**Oryza sativa Os01g0953600, Probable NADPH:quinone oxidoreductase 1**

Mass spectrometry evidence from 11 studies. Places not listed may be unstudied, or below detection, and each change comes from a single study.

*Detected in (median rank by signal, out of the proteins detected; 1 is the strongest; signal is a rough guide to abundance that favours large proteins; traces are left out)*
• leaf; rank 1100 of 6800 (6 studies, 450 to 1700)
• shoot (Oryza sativa with Rhizoctonia solani); rank 900 of 4300 (1 study)
• shoot; rank 990 of 4300 (1 study)
• seedling; rank 1000 of 4200 (1 study)
• anther; rank 680 of 1700 (1 study)
• cultured cells; rank 1300 of 1900 (1 study)
• leaf (Oryza sativa with Magnaporthe oryzae); rank 1400 of 2300 (1 study)
• seed; rank 3600 of 6000 (1 study)

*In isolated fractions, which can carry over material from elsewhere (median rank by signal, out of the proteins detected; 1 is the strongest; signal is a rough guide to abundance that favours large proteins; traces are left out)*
• shoot, extracellular vesicles; rank 1100 of 3900 (1 study)

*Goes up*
• leaves of greenhouse-grown Oryza sativa cv. Nipponbare plants | Schizotetranychus oryzae infestation vs control | 1.6x (n=3)

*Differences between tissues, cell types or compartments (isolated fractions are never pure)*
• Oryza sativa | seed vs leaf | 4x lower (n=3)